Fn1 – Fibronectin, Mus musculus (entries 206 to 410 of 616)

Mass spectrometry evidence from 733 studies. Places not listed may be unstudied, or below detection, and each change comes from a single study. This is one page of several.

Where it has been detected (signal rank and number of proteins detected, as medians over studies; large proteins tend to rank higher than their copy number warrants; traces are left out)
• C2C12 myoblasts: no. 950 of 1700 (1 study)
• Purkinje cells: no. 1200 of 2600 (1 study)
• bone marrow-derived macrophages: no. 1900 of 6200 (8 studies, middle half 380 to 3200)
• CGR8 cells: no. 1900 of 6000 (1 study)
• pancreas: no. 2100 of 7000 (3 studies, 1500 to 2400)
• B cells: no. 2100 of 6800 (2 studies, 1600 to 2600)
• olfactory bulb: no. 1800 of 4800 (2 studies, 1300 to 2200)
• testis: no. 2000 of 5900 (7 studies, 890 to 4000)
• prefrontal cortex: no. 1900 of 5600 (4 studies, 750 to 3000)
• muscle-tendon junction: no. 1500 of 3400 (1 study)
• small cell lung cancer cells: no. 2000 of 5700 (1 study)
• microglia: no. 2600 of 8500 (2 studies, 770 to 4400)
• embryonic stem cells: no. 2100 of 5300 (19 studies, middle half 750 to 2500)
• RAW264.7 cells: no. 1800 of 3800 (2 studies, 340 to 3200)
• renal proximal tubule cells: no. 1300 of 2000 (1 study)
• bone marrow-derived dendritic cells (Mus musculus with Murine coronavirus): no. 1500 of 2600 (1 study)
• prostate: no. 1600 of 3100 (2 studies, 1300 to 1900)
• primary neurons: no. 2800 of 9200 (1 study)
• intestinal epithelial cells: no. 2500 of 7300 (1 study)
• bone marrow-derived dendritic cells: no. 1500 of 2600 (1 study)
• MIN6 cells: no. 2800 of 8300 (1 study)
• immortalized macrophages: no. 2200 of 4900 (1 study)
• Neuro-2a cells: no. 2700 of 7200 (2 studies, 2100 to 3400)
• J774A.1 cells: no. 2500 of 5900 (1 study)
• primary hepatocytes: no. 2300 of 4900 (2 studies, 2100 to 2400)
• hypothalamus: no. 2500 of 6200 (4 studies, 2400 to 3900)
• LM3 cells: no. 2400 of 5800 (1 study)
• preosteoclasts: no. 2400 of 5600 (1 study)
• Th2 cells: no. 2800 of 7200 (2 studies, 1300 to 4200)
• pancreatic cancer cells: no. 2800 of 7100 (1 study)
• pancreatic cancer organoids: no. 2400 of 5100 (1 study)
• hippocampus: no. 2600 of 5900 (10 studies, middle half 2500 to 3300)
• cerebellum: no. 2700 of 6300 (4 studies, 1900 to 4300)
• neural progenitor cells: no. 2300 of 4600 (2 studies, 340 to 4300)
• cerebral cortex: no. 2800 of 6600 (7 studies, 1000 to 4600)
• spleen B cells: no. 2700 of 5900 (2 studies, 2200 to 3300)
• lung neutrophils: no. 2300 of 4000 (2 studies, 2000 to 2600)
• Th17 cells: no. 2900 of 6000 (1 study)
• preMegE bone marrow progenitors: no. 2400 of 4200 (1 study)
• blastocyst: no. 2500 of 4400 (3 studies, 1600 to 3800)
• spinal cord: no. 2200 of 3300 (3 studies, 1600 to 2300)
• immortalized bone marrow-derived macrophages: no. 2800 of 5100 (1 study)
• AML12 cells: no. 2500 of 4100 (3 studies, 1600 to 4700)
• brain endothelial cells: no. 2900 of 5500 (3 studies, 1700 to 4800)
• pancreatic islets: no. 3400 of 7200 (4 studies, 1100 to 4300)
• brain: no. 3100 of 6000 (23 studies, middle half 2100 to 3500)
• GT1-7 cells: no. 2500 of 3700 (1 study)
• pluripotent stem cells: no. 3500 of 7000 (1 study)
• alveolar type 2 cells: no. 2600 of 3700 (1 study)
• blood progenitor cells: no. 3900 of 8300 (1 study)
• thalamus: no. 4000 of 8800 (1 study)
• Hoxb8 progenitor cells: no. 3000 of 4800 (1 study)
• striatum: no. 3800 of 7700 (2 studies, 3100 to 4600)
• astrocytes: no. 3700 of 6800 (2 studies, 2900 to 4400)
• cortical neurons: no. 3300 of 5500 (3 studies, 3100 to 3800)
• spinal cord stem cell cultures: no. 3900 of 7700 (1 study)
• preCFU-E bone marrow progenitors: no. 3000 of 4400 (1 study)
• kidney tubules: no. 4000 of 6100 (2 studies, 3300 to 4600)
• hematopoietic progenitor cells: no. 4300 of 6600 (1 study)
• ML-1 cells: no. 4600 of 7100 (1 study)
• retina: no. 4900 of 7700 (1 study)
• forebrain: no. 5000 of 7600 (1 study)
• lymph node T cells: no. 4800 of 7000 (1 study)
• IMG microglial cells: no. 5600 of 8100 (1 study)

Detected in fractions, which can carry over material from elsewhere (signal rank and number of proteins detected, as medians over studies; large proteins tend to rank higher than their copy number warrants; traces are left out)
• dermal microvascular endothelial cells, extracellular vesicles: no. 1 of 3300 (1 study)
• brain endothelial cells, culture medium: no. 1 of 2000 (1 study)
• C2C12 myotubes, culture medium: no. 1 of 1200 (1 study)
• 3T3-J2 fibroblasts, culture medium: no. 1 of 1100 (1 study)
• liver, extracellular matrix: no. 2 of 2800 (1 study)
• MC3T3-E1 osteoblasts, extracellular vesicles: no. 1 of 650 (1 study)
• pancreatic cancer cell lines, culture medium: no. 1 of 650 (1 study)
• SCLC cells, extracellular vesicles: no. 2 of 2300 (1 study)
• C2C12 cells, extracellular vesicles: no. 1 of 540 (1 study)
• 4T1 cells, microvesicles: no. 1 of 460 (1 study)
• pancreatic ductal adenocarcinoma cells, integrin adhesion complexes: no. 1 of 420 (1 study)
• reprogrammed hepatocytes, culture medium: no. 2 of 1700 (1 study)
• pancreatic cancer cells, culture medium: no. 3 of 2800 (1 study)
• pancreatic stellate cells, culture medium: no. 1 of 260 (1 study)
• AML12 cells, extracellular vesicles: no. 1 of 240 (1 study)
• astrocytes, culture medium: no. 5 of 3400 (1 study)
• dermal fibroblasts, culture medium: no. 2 of 510 (3 studies, 1 to 13)
• 4T1 cells, extracellular vesicles: no. 3 of 1100 (1 study)
• mouse embryonic fibroblasts, extracellular vesicles: no. 2 of 380 (1 study)
• dermal fibroblasts, extracellular matrix: no. 2 of 180 (2 studies, 2 to 3)
• 4T1 cells, small extracellular vesicles: no. 12 of 3300 (2 studies, 10 to 13)
• liver, decellularized extracellular matrix: no. 2 of 87 (1 study)
• fibroblasts, culture medium: no. 10 of 1900 (2 studies, 3 to 17)
• urinary bladder, integral membranes: no. 12 of 1800 (1 study)
• hepatocytes, culture medium: no. 12 of 1400 (1 study)
• brain endothelial cells, extracellular vesicles: no. 32 of 4900 (1 study)
• embryonic fibroblasts, culture medium: no. 22 of 2300 (2 studies, 1 to 44)
• TKE2 cells, extracellular vesicles: no. 17 of 1200 (1 study)
• prostate organoids, culture medium: no. 9 of 310 (1 study)
• pancreas, extracellular matrix-enriched fraction: no. 19 of 1200 (1 study)
• iKras PDAC cells, RNA-bound proteins (OOPS interface): no. 26 of 2200 (1 study)
• primary hepatocytes, culture medium: no. 30 of 2900 (1 study)
• MC3T3-E1 cells, matrix vesicles: no. 23 of 1600 (1 study)
• embryonic fibroblasts, cell surface: no. 19 of 970 (2 studies, 7 to 31)
• HEp3 xenograft tumor, extracellular matrix (Homo sapiens with Mus musculus): no. 11 of 180 (1 study)
• cerebrospinal fluid, depleted of abundant proteins: no. 12 of 220 (1 study)
• blood plasma, extracellular vesicles: no. 33 of 1500 (3 studies, 30 to 41)
• blood plasma, depleted of abundant proteins: no. 12 of 180 (1 study)
• blood serum, glycoprotein enrichment: no. 23 of 600 (1 study)
• embryonic fibroblasts, membranes: no. 62 of 3700 (1 study)
• MC38 cells, culture medium: no. 43 of 1800 (1 study)
• keratinocytes, culture medium: no. 19 of 330 (1 study)
• bone marrow-derived macrophages, extracellular vesicles: no. 31 of 830 (1 study)
• placenta, extracellular vesicles: no. 38 of 1200 (1 study)
• blood serum, extracellular vesicles (Mus musculus with Leishmania infantum): no. 20 of 280 (1 study)
• cardiac fibroblasts, culture medium: no. 7 of 34 (1 study)
• bronchoalveolar lavage fluid, extracellular vesicles: no. 20 of 280 (2 studies, 6 to 35)
• 67NR cells, extracellular vesicles: no. 30 of 510 (1 study)
• Matrigel, extracellular matrix: no. 32 of 460 (1 study)
• Melan-A cells, extracellular vesicles: no. 43 of 830 (1 study)
• cultured cancer cell lines, extracellular vesicles: no. 56 of 1400 (1 study)
• lung, integral membranes: no. 71 of 2200 (1 study)
• pancreas, soluble fraction: no. 97 of 4000 (1 study)
• tail tendon, high salt/SDS extract: no. 53 of 1100 (1 study)
• tail tendon, soluble fraction: no. 82 of 2600 (1 study)
• prostate dorsolateral lobe, extracellular matrix: no. 59 of 1200 (1 study)
• primary neurons, culture medium: no. 38 of 450 (2 studies, 7 to 68)
• blood plasma, extracellular vesicles (Mus musculus with Homo sapiens with Plasmodium vivax): no. 28 of 250 (1 study)
• B16-F1 cells, extracellular vesicles: no. 70 of 1500 (1 study)
• B16-F1R2 cells, extracellular vesicles: no. 73 of 1500 (1 study)
• primary myoblasts, cytoplasm: no. 120 of 3800 (1 study)
• heart, decellularized extracellular matrix: no. 100 of 2600 (1 study)
• blood serum, depleted of abundant proteins: no. 57 of 740 (5 studies, 39 to 110)
• bone marrow-derived macrophages, phagosomes: no. 100 of 2100 (1 study)
• spleen, integral membranes: no. 120 of 2200 (1 study)
• T cells, extracellular vesicles: no. 77 of 620 (1 study)
• B16-F10 cells, extracellular vesicles: no. 120 of 1400 (2 studies, 85 to 150)
• small intestine, extracellular vesicles: no. 94 of 900 (1 study)
• cancer-associated fibroblasts, culture medium: no. 180 of 3400 (1 study)
• pancreas, extracellular matrix: no. 46 of 200 (1 study)
• bone marrow c-Kit+ cells, culture medium: no. 120 of 1000 (1 study)
• lung, extracellular vesicles: no. 210 of 2600 (1 study)
• embryonic fibroblasts, cytoplasm: no. 180 of 2000 (1 study)
• gonadal white adipocytes, culture medium: no. 340 of 6900 (1 study)
• cytotoxic T cells, extracellular vesicles: no. 160 of 1500 (1 study)
• cortical cultures, culture medium: no. 220 of 2500 (1 study)
• Melan-a cells, culture medium: no. 130 of 850 (1 study)
• K7M2 cells, extracellular vesicles: no. 120 of 700 (1 study)
• HCA1 hepatocellular carcinoma cells, extracellular vesicles: no. 120 of 560 (1 study)
• lung, nuclear extract: no. 450 of 7400 (1 study)
• mast cell intracellular traps, secretome: no. 110 of 440 (1 study)
• brown adipocytes, mitochondria: no. 300 of 3200 (1 study)
• MIN6 cells, extracellular vesicles: no. 170 of 1100 (1 study)
• Tm1 cells, culture medium: no. 170 of 940 (1 study)
• embryonic stem cells, mitotic chromosomes: no. 320 of 3100 (1 study)
• C2C12 cells, nucleus: no. 450 of 5800 (1 study)
• hepatic stellate cells, cytosol: no. 330 of 3100 (1 study)
• lung, insoluble fraction: no. 310 of 2000 (1 study)
• RAW264.7 cells, exosomes: no. 200 of 790 (1 study)
• hepatic stellate cells, membranes: no. 480 of 3900 (1 study)
• heart, mitochondria: no. 350 of 2000 (1 study)
• spinal cord, insoluble fraction: no. 490 of 3800 (1 study)
• liver, nuclear extract: no. 680 of 6500 (1 study)
• liver, post-nuclear supernatant: no. 540 of 3800 (1 study)
• C2C12 cells, cytoplasm: no. 800 of 6900 (1 study)
• intestine, integral membranes: no. 440 of 1900 (1 study)
• embryonic stem cells, chromatin: no. 800 of 5700 (2 studies, 490 to 1100)
• skeletal muscle, insoluble fraction: no. 450 of 1800 (1 study)
• pluripotent stem cells, chromatin: no. 810 of 5600 (1 study)
• lung, soluble fraction: no. 520 of 1900 (1 study)
• liver, cytoplasm: no. 1000 of 6600 (1 study)
• bone marrow, membranes: no. 1100 of 8500 (1 study)
• brown adipose tissue, mitochondria: no. 820 of 4300 (1 study)
• embryonic stem cells, nucleus: no. 820 of 4200 (1 study)
• embryonic stem cells, nuclear extract: no. 730 of 3200 (2 studies, 320 to 1100)
• stem cells, chromatin: no. 910 of 4600 (1 study)
• liver, mitochondria: no. 640 of 2200 (1 study)
• kidney, nuclear extract: no. 1200 of 7200 (1 study)
• RAW264.7 cells, phagosomes: no. 800 of 2800 (1 study)
• heart, membranes: no. 1200 of 4900 (1 study)
• heart left ventricle, soluble fraction: no. 1100 of 3800 (1 study)
• bone marrow, cytoplasm: no. 1600 of 7300 (1 study)
• small intestinal epithelial cells, membranes: no. 1800 of 6400 (1 study)

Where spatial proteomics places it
• plasma membrane: liver

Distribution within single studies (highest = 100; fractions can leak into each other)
• right atrium 100, left atrium 71, left ventricle 42, right ventricle 41
• liver 100, kidney 86, brain 23
• intestinal smooth muscle 100, intestinal crypt (Paneth cell-enriched) 14, intestinal villus 9
• tendon 100, muscle-tendon junction 18, skeletal muscle 13
• cultured microglia 100, microglia 4, BV-2 cells 4
• liver 100, kidney 90, brain 30
• liver 100, lung 89, stomach 84, subcutaneous white adipose tissue 81, down to brain 12
• sciatic nerve 100, paw skin 79, dorsal root ganglion 44, dorsal spinal cord 21
• fractions of neural stem cells: nucleus 100, whole 23, cytosol 22
• fractions of 4T1 cells: large extracellular vesicles 100, small extracellular vesicles 69, motile vesicles 12, 2800 g pellet 5, down to blebbisomes 4

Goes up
• low-quality vs standard-quality feeder layer, medium at 6 h, in conditioned medium of lethally irradiated mouse 3T3-J2 fibroblast feeder cells: 1.9× (n=3)
• Lactobacillus reuteri lysate vs untreated, day 8 of differentiation, in 3T3-L1 adipocytes differentiated in culture: 1.5× (n=4)
• high-fat diet vs normal chow diet, in aorta arch of adult male Ldlr-/- mice: 9.6× (n=5)
• angiotensin II infusion vs saline, in aorta segments of adult male Apoe-/- mice: 3× (n=48)
• angiotensin II infusion vs saline, in aorta segments of adult male Ldlr-/- mice: 3× (n=48)
• high-fat diet vs regular chow diet, 3 months, in aorta of Ldlr-deficient mice: 2.4× (n=4)
• high-fat diet vs regular chow diet, 6 months, in aorta of Ldlr-deficient mice: 6.9× (n=4)
• angiotensin II infusion vs no angiotensin II, in control mice, in whole aorta of Srf-floxed mice treated with tamoxifen: 2.1× (n=6)
• LmnaG609G/G609G progeria (Mmp13+/+) vs wild type, in aortic arch of 10-week-old mice (formalin-fixed, paraffin-embedded): 1.7× (n=5)
• FOXO inhibitor vs none, both under mTOR inhibitor for 5 days, in single pre-implantation mouse embryos: 4.9× (n=4)
• FOXO inhibitor vs none, both with L-carnitine under mTOR inhibitor for 5 days, in single pre-implantation mouse embryos: 2.1× (n=5)
• Candida albicans infection vs naive, in wild-type mice, in blood plasma of C57BL/6J wild-type mice: 1.9× (n=6)
• yeast infection (72 h) vs naive, in wild-type mice, in blood plasma of 8-week-old C57BL/6J wild-type mice: 1.9× (n=6)
• H. pylori gavage (4 weeks) vs water gavage, in serum of mice: 1.6× (n=6)
• Compound 27 Elovl1 inhibitor (5 days) vs vehicle, in cytoplasmic fraction of bone marrow cells from INR leukemic mice co-cultured with bone marrow endothelial cells: 2.1× (n=3)
• M1 polarisation vs M0, wild-type macrophages, in conditioned medium (secretome) of cultured wild-type mouse bone marrow-derived macrophages: 2.1× (n=4)
• M1 polarisation vs M0, c-Rel knockout macrophages, in conditioned medium (secretome) of cultured c-Rel knockout mouse bone marrow-derived macrophages: 2.4× (n=4)